== Eukaryotic translation initiation factor 3 subunit C (EIF3C) in Sus scrofa [A0A287AVR0] ==

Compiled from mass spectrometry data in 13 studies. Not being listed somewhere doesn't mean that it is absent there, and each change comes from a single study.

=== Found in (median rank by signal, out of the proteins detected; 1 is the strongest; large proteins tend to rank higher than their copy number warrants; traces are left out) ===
- pituitary gland  no. 320 of 6400 (1 study)
- lung  no. 250 of 920 (1 study)
- pancreas  no. 810 of 6000 (1 study)
- anterior pituitary cells  no. 850 of 6400 (1 study)
- jejunum (Sus scrofa domesticus with Porcine epidemic diarrhea virus)  no. 470 of 1300 (1 study)
- jejunum  no. 600 of 1300 (1 study)
- lung  no. 1400 of 6100 (1 study)
- skeletal muscle  no. 1100 of 3000 (1 study)
- heart left ventricle  no. 1300 of 3500 (1 study)
- oocytes  no. 960 of 1700 (1 study)
- cerebral cortex  no. 1700 of 4600 (1 study)
- heart  no. 940 of 1400 (1 study)
- liver  no. 1100 of 1900 (1 study)
- caudate nucleus  no. 1900 of 5100 (1 study)
- heart  no. 1400 of 2400 (1 study)